# Proteins of macauba palm (Acrocomia aculeata) fruit mesocarp, SDC-based extraction [1-249 of 1494]

The mesocarp is the fleshy, oil-rich pulp of the macauba fruit (Acrocomia aculeata), an undomesticated palm from tropical America being developed as an oil crop. This lipid-rich tissue was extracted with a sodium deoxycholate, urea and thiourea buffer, precipitated with acetone and TCA, and digested in solution. The study compared this with several other extraction methods. No macauba genome was available, so proteins were identified against sequences from related palms such as oil palm, coconut and date palm.

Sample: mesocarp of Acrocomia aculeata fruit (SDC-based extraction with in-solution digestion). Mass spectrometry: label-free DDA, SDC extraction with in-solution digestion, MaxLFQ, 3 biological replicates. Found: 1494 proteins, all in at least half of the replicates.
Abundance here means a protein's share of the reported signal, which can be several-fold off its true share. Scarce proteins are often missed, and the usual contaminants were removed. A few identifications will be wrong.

| rank | symbol | description | organism | amount (ppm) | seen in |
| --- | --- | --- | --- | --- | --- |
| 1 | LOC105033131 | Thaumatin-like protein 1 | Elaeis guineensis | 130000 | 3/3 |
| 2 | LOC105033141 | Thaumatin-like protein 1 | Elaeis guineensis | 110000 | 3/3 |
| 3 | COCNU_06G003500 | chitinase | Cocos nucifera | 72000 | 3/3 |
| 4 | LOC105033964 | Glucan endo-1,3-beta-glucosidase | Elaeis guineensis | 48000 | 3/3 |
| 5 | COCNU_04G009610 | Thaumatin-like protein 1 | Cocos nucifera | 35000 | 3/3 |
| 6 | COCNU_14G001880 | chitinase | Cocos nucifera | 24000 | 3/3 |
| 7 | LOC103699110 | Glyceraldehyde-3-phosphate dehydrogenase | Phoenix dactylifera | 18000 | 3/3 |
| 8 | LOC103720244 | PLAT domain-containing protein 3-like | Phoenix dactylifera | 15000 | 3/3 |
| 9 | COCNU_04G008680 | Glucan endo-1,3-beta-glucosidase, basic vacuolar isoform | Cocos nucifera | 15000 | 3/3 |
| 10 | LOC103713666 | Pathogenesis-related protein PRB1-2-like | Phoenix dactylifera | 15000 | 3/3 |
| 11 | LOC105052443 | Cysteine proteinase inhibitor | Elaeis guineensis | 14000 | 3/3 |
| 12 | LOC105061190 | Pathogenesis-related protein PRB1-3-like | Elaeis guineensis | 14000 | 3/3 |
| 13 | LOC105060420 | NDR1/HIN1-like protein 10 | Elaeis guineensis | 13000 | 3/3 |
| 14 | COCNU_12G002270 | Stress-related protein | Cocos nucifera | 12000 | 3/3 |
| 15 | LOC105051936 | 3-hydroxyacyl-[acyl-carrier-protein] dehydratase | Elaeis guineensis | 11000 | 3/3 |
| 16 | COCNU_01G000430 | Peroxidase | Cocos nucifera | 8400 | 3/3 |
| 17 | LOC105045942 | Peroxidase | Elaeis guineensis | 8000 | 3/3 |
| 18 | LOC105050208 | Polygalacturonase inhibitor | Elaeis guineensis | 7300 | 3/3 |
| 19 | LOC103703285 | Germin-like protein | Phoenix dactylifera | 6500 | 3/3 |
| 20 | LOC105041028 | early nodulin-like protein 1 | Elaeis guineensis | 6400 | 3/3 |
| 21 | LOC103724335 | 2-alkenal reductase (NADP(+)-dependent)-like | Phoenix dactylifera | 5700 | 3/3 |
| 22 | LOC105034336 | Glyceraldehyde-3-phosphate dehydrogenase | Elaeis guineensis | 5500 | 3/3 |
| 23 | B3TLW3 | Pathogenesis-related protein | Elaeis guineensis | 5000 | 3/3 |
| 24 | COCNU_04G011940 | Ricin B-like lectin R40G2 | Cocos nucifera | 4900 | 3/3 |
| 25 | LOC105039031 | Aspartyl protease family protein At5g10770-like | Elaeis guineensis | 4800 | 3/3 |
| 26 | LOC105057156 | UDP-arabinopyranose mutase | Elaeis guineensis | 4400 | 3/3 |
| 27 | LOC103714064 | Peptidyl-prolyl cis-trans isomerase | Phoenix dactylifera | 4200 | 3/3 |
| 28 | LOC105045344 | Glucan endo-1,3-beta-glucosidase | Elaeis guineensis | 4100 | 3/3 |
| 29 | LOC105059616 | Peptidyl-prolyl cis-trans isomerase | Elaeis guineensis | 4000 | 3/3 |
| 30 | COCNU_06G018660 | Thaumatin-like protein 1 | Cocos nucifera | 3900 | 3/3 |
| 31 | LOC105038598 | 2-alkenal reductase (NADP(+)-dependent) | Elaeis guineensis | 3700 | 3/3 |
| 32 | LOC105052110 | Beta-fructofuranosidase, insoluble isoenzyme 3 | Elaeis guineensis | 3600 | 3/3 |
| 33 | LOC120109333 | Enoyl-[acyl-carrier-protein] reductase | Phoenix dactylifera | 3600 | 3/3 |
| 34 | LOC103714708 | Germin-like protein | Phoenix dactylifera | 3600 | 3/3 |
| 35 | LOC105045975 | Non-specific lipid-transfer protein | Elaeis guineensis | 3400 | 3/3 |
| 36 | COCNU_14G012640 | Uncharacterized protein | Cocos nucifera | 3400 | 3/3 |
| 37 | LOC105046902 | Pectinesterase | Elaeis guineensis | 3300 | 3/3 |
| 38 | LOC105056791 | Protein EXORDIUM-like 2 | Elaeis guineensis | 3300 | 3/3 |
| 39 | LOC105043765 | Nucleoside diphosphate kinase | Elaeis guineensis | 2900 | 3/3 |
| 40 | LOC105053082 | Mitochondrial outer membrane protein porin 1 | Elaeis guineensis | 2900 | 3/3 |
| 41 | COCNU_01G007200 | 3-oxoacyl-[acyl-carrier-protein] reductase, chloroplastic | Cocos nucifera | 2700 | 3/3 |
| 42 | A0A3B8DVX8 | Actin | Cocos nucifera | 2700 | 3/3 |
| 43 | COCNU_04G016090 | Mannose-specific lectin | Cocos nucifera | 2600 | 3/3 |
| 44 | LOC105034448 | phosphopyruvate hydratase | Elaeis guineensis | 2600 | 3/3 |
| 45 | LOC103721948 | Peroxidase | Phoenix dactylifera | 2500 | 3/3 |
| 46 | LOC105036083 | Cysteine proteinase 1 | Elaeis guineensis | 2500 | 3/3 |
| 47 | LOC105053561 | phosphopyruvate hydratase | Elaeis guineensis | 2400 | 3/3 |
| 48 | COCNU_06G002690 | Malate dehydrogenase | Cocos nucifera | 2400 | 3/3 |
| 49 | LOC103724333 | 2-alkenal reductase (NADP(+)-dependent)-like isoform X2 | Phoenix dactylifera | 2300 | 3/3 |
| 50 | LOC105036793 | Pectinesterase | Elaeis guineensis | 2300 | 3/3 |
| 51 | LOC103702207 | Uncharacterized protein LOC103702207 | Phoenix dactylifera | 2300 | 3/3 |
| 52 | CPRF | Cysteine proteinase | Elaeis guineensis | 2300 | 3/3 |
| 53 | COCNU_07G002830 | Histone H4 | Cocos nucifera | 2300 | 3/3 |
| 54 | LOC105056868 | Elongation factor 1-alpha | Elaeis guineensis | 2200 | 3/3 |
| 55 | LOC105045883 | Ferritin | Elaeis guineensis | 2200 | 3/3 |
| 56 | LOC103720179 | Protein EXORDIUM-like 2 | Phoenix dactylifera | 2200 | 3/3 |
| 57 | LOC103714477 | Glyceraldehyde-3-phosphate dehydrogenase | Phoenix dactylifera | 2200 | 3/3 |
| 58 | COCNU_12G006420 | Peroxidase | Cocos nucifera | 2100 | 3/3 |
| 59 | COCNU_13G004980 | RRM domain-containing protein | Cocos nucifera | 2000 | 3/3 |
| 60 | LOC105061301 | Cysteine proteinase 1 | Elaeis guineensis | 2000 | 3/3 |
| 61 | COCNU_10G005010 | Plant UBX domain-containing protein 10 | Cocos nucifera | 2000 | 3/3 |
| 62 | LOC105055461 | Uncharacterized protein LOC105055461 isoform X1 | Elaeis guineensis | 1900 | 3/3 |
| 63 | LOC105038262 | Beta-fructofuranosidase, insoluble isoenzyme 3 isoform X1 | Elaeis guineensis | 1900 | 3/3 |
| 64 | LOC105032512 | Ubiquitin-NEDD8-like protein RUB2 isoform X2 | Elaeis guineensis | 1900 | 3/3 |
| 65 | LOC103715524 | ATP-dependent RNA helicase | Phoenix dactylifera | 1800 | 3/3 |
| 66 | LOC105061027 | Probable plastid-lipid-associated protein 2, chloroplastic | Elaeis guineensis | 1800 | 3/3 |
| 67 | LOC105053933 | Nucleoside diphosphate kinase | Elaeis guineensis | 1800 | 3/3 |
| 68 | LOC103718430 | 3-oxoacyl-[acyl-carrier-protein] reductase FabG-like | Phoenix dactylifera | 1800 | 3/3 |
| 69 | LOC105057679 | S-formylglutathione hydrolase | Elaeis guineensis | 1800 | 3/3 |
| 70 | LOC105051976 | Peroxidase | Elaeis guineensis | 1700 | 3/3 |
| 71 | COS-1 | Cocosin 1 | Cocos nucifera | 1700 | 3/3 |
| 72 | LOC105038599 | 2-alkenal reductase (NADP(+)-dependent) | Elaeis guineensis | 1700 | 3/3 |
| 73 | LOC103697664 | Peroxidase | Phoenix dactylifera | 1700 | 3/3 |
| 74 | LOC105054728 | Acetyltransferase component of pyruvate dehydrogenase complex | Elaeis guineensis | 1700 | 3/3 |
| 75 | LOC103713166 | 3-oxoacyl-[acyl-carrier-protein] synthase III, chloroplastic-like isoform X1 | Phoenix dactylifera | 1600 | 3/3 |
| 76 | LOC105059691 | chitinase | Elaeis guineensis | 1600 | 3/3 |
| 77 | LOC105052647 | Peroxidase | Elaeis guineensis | 1600 | 3/3 |
| 78 | LOC105037818 | Glyceraldehyde-3-phosphate dehydrogenase | Elaeis guineensis | 1600 | 3/3 |
| 79 | LOC103698987 | Protein SRC2 | Phoenix dactylifera | 1600 | 3/3 |
| 80 | LOC105040661 | Malate dehydrogenase | Elaeis guineensis | 1600 | 3/3 |
| 81 | LOC105045855 | pyruvate decarboxylase | Elaeis guineensis | 1600 | 3/3 |
| 82 | LOC105048492 | Glutamine synthetase | Elaeis guineensis | 1600 | 3/3 |
| 83 | COCNU_16G003900 | Pathogenesis-related protein 1-like | Cocos nucifera | 1500 | 3/3 |
| 84 | COCNU_01G022660 | Germin-like protein | Cocos nucifera | 1500 | 3/3 |
| 85 | LOC105056570 | 3-oxoacyl-[acyl-carrier-protein] synthase III, chloroplastic | Elaeis guineensis | 1500 | 3/3 |
| 86 | LOC120112174 | 3-oxoacyl-[acyl-carrier-protein] reductase | Phoenix dactylifera | 1400 | 3/3 |
| 87 | LOC105056074 | PI-PLC X domain-containing protein At5g67130 isoform X2 | Elaeis guineensis | 1400 | 3/3 |
| 88 | LOC105038976 | Aspartyl protease family protein At5g10770 | Elaeis guineensis | 1400 | 3/3 |
| 89 | LOC103704494 | UDP-arabinopyranose mutase | Phoenix dactylifera | 1400 | 3/3 |
| 90 | COCNU_06G004610 | Profilin | Cocos nucifera | 1400 | 3/3 |
| 91 | LOC103713710 | Peroxidase | Phoenix dactylifera | 1400 | 3/3 |
| 92 | LOC105042090 | aldehyde dehydrogenase (NAD(+)) | Elaeis guineensis | 1400 | 3/3 |
| 93 | LOC105039804 | Peroxidase 1 | Elaeis guineensis | 1300 | 3/3 |
| 94 | LOC105048039 | Leucine-rich repeat extensin-like protein 3 | Elaeis guineensis | 1300 | 3/3 |
| 95 | LOC103707960 | Histone H3 | Phoenix dactylifera | 1300 | 3/3 |
| 96 | LOC105038468 | Dihydrolipoamide acetyltransferase component of pyruvate dehydrogenase complex | Elaeis guineensis | 1300 | 3/3 |
| 97 | LOC105061079 | Flavonol 3-O-glucosyltransferase UGT89B1 | Elaeis guineensis | 1300 | 3/3 |
| 98 | LOC105052660 | lactoylglutathione lyase | Elaeis guineensis | 1300 | 3/3 |
| 99 | LOC105061250 | Polygalacturonase inhibitor-like | Elaeis guineensis | 1200 | 3/3 |
| 100 | COCNU_16G005760 | Expansin | Cocos nucifera | 1200 | 3/3 |
| 101 | LOC105060812 | Subtilisin-like protease SBT1.2 | Elaeis guineensis | 1200 | 3/3 |
| 102 | LOC103721432 | Pectinesterase | Phoenix dactylifera | 1200 | 3/3 |
| 103 | LOC105039707 | 36.4 kDa proline-rich protein | Elaeis guineensis | 1200 | 3/3 |
| 104 | LOC113460923 | Universal stress protein PHOS32 | Phoenix dactylifera | 1200 | 3/3 |
| 105 | COCNU_04G000710 | Alpha-1,4 glucan phosphorylase | Cocos nucifera | 1200 | 3/3 |
| 106 | LOC105038818 | Uncharacterized protein LOC105038818 | Elaeis guineensis | 1200 | 3/3 |
| 107 | LOC105045506 | Calmodulin-7 | Elaeis guineensis | 1100 | 3/3 |
| 108 | LOC103708746 | Phospholipase D | Phoenix dactylifera | 1100 | 3/3 |
| 109 | COCNU_04G008660 | Glucan endo-1,3-beta-glucosidase | Cocos nucifera | 1100 | 3/3 |
| 110 | LOC105040159 | Embryo-specific protein ATS3B | Elaeis guineensis | 1100 | 3/3 |
| 111 | LOC103701753 | Annexin | Phoenix dactylifera | 1100 | 3/3 |
| 112 | GLO7A | 7S globulin | Elaeis guineensis | 1100 | 3/3 |
| 113 | COCNU_06G004620 | Putative Glucan endo-1,3-beta-glucosidase 13 | Cocos nucifera | 1100 | 3/3 |
| 114 | COCNU_13G002320 | 3-oxoacyl-[acyl-carrier-protein] synthase III, chloroplastic | Cocos nucifera | 1000 | 3/3 |
| 115 | atp1 | ATP synthase subunit alpha | Cocos nucifera | 1000 | 3/3 |
| 116 | LOC105051975 | Peroxidase | Elaeis guineensis | 1000 | 3/3 |
| 117 | COCNU_08G008550 | Peptidyl-prolyl cis-trans isomerase | Cocos nucifera | 1000 | 3/3 |
| 118 | LOC105041149 | ATP synthase subunit beta | Elaeis guineensis | 1000 | 3/3 |
| 119 | LOC105059872 | Phosphoglycerate kinase | Elaeis guineensis | 1000 | 3/3 |
| 120 | LOC105057778 | Basic 7S globulin | Elaeis guineensis | 1000 | 3/3 |
| 121 | LOC105057499 | glutathione transferase | Elaeis guineensis | 1000 | 3/3 |
| 122 | LOC103716513 | Heat shock cognate 70 kDa protein 2-like | Phoenix dactylifera | 1000 | 3/3 |
| 123 | COCNU_01G002650 | Peroxidase | Cocos nucifera | 980 | 3/3 |
| 124 | LOC105055260 | UTP--glucose-1-phosphate uridylyltransferase | Elaeis guineensis | 960 | 3/3 |
| 125 | LOC105057490 | Protein RALF-like 33 | Elaeis guineensis | 950 | 3/3 |
| 126 | LOC105056486 | Peroxidase | Elaeis guineensis | 930 | 3/3 |
| 127 | LOC105056534 | Beta-xylosidase/alpha-L-arabinofuranosidase 2 | Elaeis guineensis | 930 | 3/3 |
| 128 | LOC105046969 | Universal stress protein PHOS32 | Elaeis guineensis | 930 | 3/3 |
| 129 | PG4 | Fruit ripening and abscission polygalacturonase | Elaeis guineensis | 910 | 3/3 |
| 130 | LOC105049278 | Proteasome subunit beta | Elaeis guineensis | 910 | 3/3 |
| 131 | LOC105061571 | ADP/ATP translocase | Elaeis guineensis | 900 | 3/3 |
| 132 | COCNU_01G011440 | Polygalacturonase inhibitor-like | Cocos nucifera | 900 | 3/3 |
| 133 | LOC103708896 | 3-oxoacyl-[acyl-carrier-protein] reductase | Phoenix dactylifera | 890 | 3/3 |
| 134 | LOC105052867 | Hypersensitive-induced response protein 1 | Elaeis guineensis | 880 | 3/3 |
| 135 | LOC105044252 | Aspartate aminotransferase | Elaeis guineensis | 860 | 3/3 |
| 136 | LOC105043691 | Expansin-B5 | Elaeis guineensis | 860 | 3/3 |
| 137 | LOC105052269 | Peroxidase | Elaeis guineensis | 860 | 3/3 |
| 138 | LOC105047773 | GTP-binding nuclear protein | Elaeis guineensis | 860 | 3/3 |
| 139 | LOC105035455 | Thioredoxin-like protein CXXS1 | Elaeis guineensis | 850 | 3/3 |
| 140 | LOC105033645 | Ferritin | Elaeis guineensis | 840 | 3/3 |
| 141 | LOC103722255 | PI-PLC X domain-containing protein At5g67130-like isoform X1 | Phoenix dactylifera | 840 | 3/3 |
| 142 | LOC103696702 | lactoylglutathione lyase | Phoenix dactylifera | 840 | 3/3 |
| 143 | COCNU_07G000850 | Beta-glucosidase 18 | Cocos nucifera | 840 | 3/3 |
| 144 | LOC120103886 | 2-alkenal reductase (NADP(+)-dependent)-like | Phoenix dactylifera | 840 | 3/3 |
| 145 | X2JCU7 | Phospholipase D | Cocos nucifera | 830 | 3/3 |
| 146 | COCNU_02G017040 | NDR1/HIN1-like protein 10 | Cocos nucifera | 810 | 3/3 |
| 147 | LOC105049575 | Fructose-bisphosphate aldolase | Elaeis guineensis | 800 | 3/3 |
| 148 | LOC105035746 | Acireductone dioxygenase | Elaeis guineensis | 790 | 3/3 |
| 149 | LOC105041622 | Annexin | Elaeis guineensis | 790 | 3/3 |
| 150 | LOC105056662 | alanine transaminase | Elaeis guineensis | 790 | 3/3 |
| 151 | LOC105044455 | Histone H2B | Elaeis guineensis | 780 | 3/3 |
| 152 | CPRZ | Oryzain alpha chain | Elaeis guineensis | 770 | 3/3 |
| 153 | LOC105061389 | Monodehydroascorbate reductase 3, cytosolic | Elaeis guineensis | 770 | 3/3 |
| 154 | LOC105051526 | 6,7-dimethyl-8-ribityllumazine synthase | Elaeis guineensis | 770 | 3/3 |
| 155 | LOC105033167 | glycerophosphodiester phosphodiesterase | Elaeis guineensis | 760 | 3/3 |
| 156 | LOC105043753 | GTP-binding protein YPTM2 | Elaeis guineensis | 740 | 3/3 |
| 157 | LOC105047820 | Phospholipase D | Elaeis guineensis | 730 | 3/3 |
| 158 | COCNU_04G014920 | Glutelin type-D 1 | Cocos nucifera | 730 | 3/3 |
| 159 | LOC103696723 | Fumarylacetoacetase | Phoenix dactylifera | 720 | 3/3 |
| 160 | LOC103722839 | Glucan endo-1,3-beta-glucosidase-like | Phoenix dactylifera | 720 | 3/3 |
| 161 | LOC103716547 | Uncharacterized protein LOC103716547 | Phoenix dactylifera | 710 | 3/3 |
| 162 | COCNU_15G000730 | Beta-fructofuranosidase, insoluble isoenzyme 1 | Cocos nucifera | 710 | 3/3 |
| 163 | LOC105055682 | Cocosin 1 isoform X2 | Elaeis guineensis | 710 | 3/3 |
| 164 | LOC103708700 | L-ascorbate oxidase homolog | Phoenix dactylifera | 710 | 3/3 |
| 165 | LOC103706062 | Polygalacturonase-like | Phoenix dactylifera | 710 | 3/3 |
| 166 | COCNU_01G012750 | Aspartyl protease family protein | Cocos nucifera | 700 | 3/3 |
| 167 | COCNU_08G001870 | 14-3-3-like protein | Cocos nucifera | 700 | 3/3 |
| 168 | COCNU_06G005390 | Glutaredoxin-dependent peroxiredoxin | Cocos nucifera | 690 | 3/3 |
| 169 | LOC105047736 | Leucine-rich repeat extensin-like protein 4 | Elaeis guineensis | 690 | 3/3 |
| 170 | LOC103716417 | Pyruvate kinase | Phoenix dactylifera | 690 | 3/3 |
| 171 | LOC105047941 | 17.3 kDa class II heat shock protein | Elaeis guineensis | 680 | 3/3 |
| 172 | LOC105032929 | Plastid-lipid-associated protein 6, chloroplastic | Elaeis guineensis | 680 | 3/3 |
| 173 | LOC105041036 | Pathogen-related protein | Elaeis guineensis | 670 | 3/3 |
| 174 | LOC105057869 | Peptide-methionine (R)-S-oxide reductase | Elaeis guineensis | 660 | 3/3 |
| 175 | LOC105037595 | Ras-related protein RABC1 | Elaeis guineensis | 660 | 3/3 |
| 176 | LOC105057740 | Glucan endo-1,3-beta-glucosidase-like | Elaeis guineensis | 650 | 3/3 |
| 177 | LOC105052510 | Stress-related protein | Elaeis guineensis | 650 | 3/3 |
| 178 | LOC105040515 | Profilin | Elaeis guineensis | 640 | 3/3 |
| 179 | LOC105048762 | Non-specific lipid-transfer protein 2 | Elaeis guineensis | 640 | 3/3 |
| 180 | LOC103704248 | Glycine-rich RNA-binding protein GRP2A | Phoenix dactylifera | 630 | 3/3 |
| 181 | LOC105043517 | Probable serine protease EDA2 isoform X1 | Elaeis guineensis | 630 | 3/3 |
| 182 | COCNU_02G009720 | Glutaredoxin-dependent peroxiredoxin | Cocos nucifera | 630 | 3/3 |
| 183 | LOC105059487 | Acetyltransferase component of pyruvate dehydrogenase complex | Elaeis guineensis | 620 | 3/3 |
| 184 | LOC105038600 | 2-alkenal reductase (NADP(+)-dependent) isoform X2 | Elaeis guineensis | 620 | 3/3 |
| 185 | LOC105043450 | Plant UBX domain-containing protein 10 | Elaeis guineensis | 620 | 2/3 |
| 186 | LOC105057703 | Acyl carrier protein | Elaeis guineensis | 620 | 3/3 |
| 187 | LOC103714272 | thioredoxin-dependent peroxiredoxin | Phoenix dactylifera | 610 | 3/3 |
| 188 | LOC103707612 | Glycine-rich RNA-binding protein GRP1A-like | Phoenix dactylifera | 600 | 3/3 |
| 189 | LOC105055438 | Proteasome subunit alpha type | Elaeis guineensis | 600 | 3/3 |
| 190 | COCNU_04G010810 | ATP citrate synthase | Cocos nucifera | 590 | 3/3 |
| 191 | LOC105043615 | 14 kDa proline-rich protein DC2.15-like | Elaeis guineensis | 590 | 3/3 |
| 192 | LOC105045658 | Triosephosphate isomerase, cytosolic isoform X1 | Elaeis guineensis | 590 | 3/3 |
| 193 | LOC105045739 | Actin-101 isoform X2 | Elaeis guineensis | 580 | 3/3 |
| 194 | LOC105037444 | Pathogenesis-related protein 1-like | Elaeis guineensis | 560 | 3/3 |
| 195 | LOC105052993 | Fructose-bisphosphate aldolase | Elaeis guineensis | 560 | 3/3 |
| 196 | LOC103713499 | chitinase | Phoenix dactylifera | 560 | 3/3 |
| 197 | COCNU_04G000040 | Glucan endo-1,3-beta-glucosidase | Cocos nucifera | 560 | 3/3 |
| 198 | LOC105038379 | 3-hydroxyacyl-[acyl-carrier-protein] dehydratase | Elaeis guineensis | 550 | 3/3 |
| 199 | LOC105049242 | Leucine-rich repeat extensin-like protein 2 | Elaeis guineensis | 550 | 3/3 |
| 200 | COCNU_08G011680 | Glutathione reductase | Cocos nucifera | 540 | 3/3 |
| 201 | LOC105038875 | Adenosylhomocysteinase | Elaeis guineensis | 540 | 3/3 |
| 202 | COCNU_03G004360 | Cysteine protease | Cocos nucifera | 530 | 3/3 |
| 203 | LOC105038200 | Glutaredoxin-dependent peroxiredoxin | Elaeis guineensis | 530 | 3/3 |
| 204 | LOC105037280 | Protein P21 | Elaeis guineensis | 530 | 3/3 |
| 205 | COCNU_04G015090 | Heat shock cognate 70 kDa protein | Cocos nucifera | 520 | 3/3 |
| 206 | LOC120108716 | GTP-binding nuclear protein | Phoenix dactylifera | 520 | 3/3 |
| 207 | COCNU_05G010020 | Universal stress protein A-like protein | Cocos nucifera | 520 | 3/3 |
| 208 | LOC103707070 | 5-methyltetrahydropteroyltriglutamate--homocysteine S-methyltransferase | Phoenix dactylifera | 520 | 3/3 |
| 209 | LOC105051085 | Alpha-mannosidase | Elaeis guineensis | 520 | 3/3 |
| 210 | B3TM10 | L-ascorbate peroxidase | Elaeis guineensis | 500 | 3/3 |
| 211 | LOC105059590 | Uncharacterized protein LOC105059590 | Elaeis guineensis | 490 | 3/3 |
| 212 | COCNU_15G000480 | Germin-like protein | Cocos nucifera | 490 | 3/3 |
| 213 | COCNU_02G014380 | Caffeoyl-CoA O-methyltransferase-like | Cocos nucifera | 490 | 3/3 |
| 214 | LOC105054787 | Proteasome subunit beta | Elaeis guineensis | 490 | 3/3 |
| 215 | LOC105057937 | Mitochondrial outer membrane protein porin 5 | Elaeis guineensis | 490 | 3/3 |
| 216 | LOC105046859 | Reactive Intermediate Deaminase A, chloroplastic | Elaeis guineensis | 480 | 3/3 |
| 217 | LOC105060856 | 2-hydroxyisoflavanone dehydratase | Elaeis guineensis | 480 | 3/3 |
| 218 | LOC105035462 | Aspartic proteinase | Elaeis guineensis | 470 | 3/3 |
| 219 | LOC103705286 | Subtilisin-like protease 4 | Phoenix dactylifera | 470 | 3/3 |
| 220 | LOC105035588 | Dihydrolipoamide acetyltransferase component of pyruvate dehydrogenase complex | Elaeis guineensis | 470 | 3/3 |
| 221 | LOC105048790 | Cysteine-rich receptor-like protein kinase 23 | Elaeis guineensis | 460 | 3/3 |
| 222 | LOC105056475 | Uncharacterized protein LOC105056475 | Elaeis guineensis | 460 | 3/3 |
| 223 | LOC105058641 | Omega-amidase, chloroplastic | Elaeis guineensis | 460 | 3/3 |
| 224 | LOC105035979 | Alpha-galactosidase | Elaeis guineensis | 460 | 3/3 |
| 225 | LOC103720274 | Levodione reductase | Phoenix dactylifera | 450 | 3/3 |
| 226 | LOC103716435 | Mannosylglycoprotein endo-beta-mannosidase isoform X1 | Phoenix dactylifera | 450 | 3/3 |
| 227 | COCNU_06G013230 | Purple acid phosphatase | Cocos nucifera | 450 | 3/3 |
| 228 | LOC103715370 | chitinase | Phoenix dactylifera | 440 | 3/3 |
| 229 | LOC103721989 | Triosephosphate isomerase, cytosolic | Phoenix dactylifera | 440 | 3/3 |
| 230 | LOC103700702 | Chalcone synthase-like | Phoenix dactylifera | 440 | 3/3 |
| 231 | LOC105046391 | Zingipain-2 | Elaeis guineensis | 440 | 3/3 |
| 232 | COCNU_02G014150 | Levodione reductase | Cocos nucifera | 440 | 3/3 |
| 233 | LOC105047518 | Neutral ceramidase | Elaeis guineensis | 440 | 3/3 |
| 234 | LOC105035292 | Pyruvate kinase | Elaeis guineensis | 440 | 3/3 |
| 235 | LOC105059397 | Proteasome subunit beta | Elaeis guineensis | 440 | 3/3 |
| 236 | COCNU_13G005480 | UDP-arabinopyranose mutase | Cocos nucifera | 430 | 3/3 |
| 237 | LOC103709787 | leucine-rich repeat extensin-like protein 4 | Phoenix dactylifera | 430 | 3/3 |
| 238 | LOC105041129 | Fructose-bisphosphate aldolase | Elaeis guineensis | 430 | 3/3 |
| 239 | LOC105032268 | ADP-ribosylation factor | Elaeis guineensis | 430 | 3/3 |
| 240 | LOC105052872 | Thioredoxin reductase | Elaeis guineensis | 420 | 3/3 |
| 241 | LOC105032845 | Histone H2A | Elaeis guineensis | 420 | 3/3 |
| 242 | LOC105045512 | Proteasome subunit alpha type | Elaeis guineensis | 420 | 3/3 |
| 243 | LOC105032995 | Universal stress protein PHOS32 | Elaeis guineensis | 420 | 3/3 |
| 244 | LOC105038170 | Ras-related protein RABB1c | Elaeis guineensis | 420 | 3/3 |
| 245 | LOC105032459 | Lipoxygenase | Elaeis guineensis | 420 | 3/3 |
| 246 | COCNU_09G001220 | Sorbitol dehydrogenase | Cocos nucifera | 410 | 3/3 |
| 247 | LOC105056603 | malate dehydrogenase | Elaeis guineensis | 410 | 3/3 |
| 248 | COCNU_16G003940 | Pathogenesis-related protein 1-like | Cocos nucifera | 410 | 3/3 |
| 249 | LOC105053198 | Prohibitin | Elaeis guineensis | 410 | 3/3 |

Pathogenesis-related proteins lead the list, including thaumatin-like proteins, chitinases, beta-1,3-glucanases and PR-1-type proteins, much as in the pulp of many fleshy fruits. Enzymes of plastid fatty acid synthesis are also prominent, such as 3-hydroxyacyl-ACP dehydratase, enoyl-ACP reductase and 3-oxoacyl-ACP reductase, which fits a mesocarp that accumulates oil. Cell wall proteins such as pectinesterase and polygalacturonase inhibitor appear alongside them.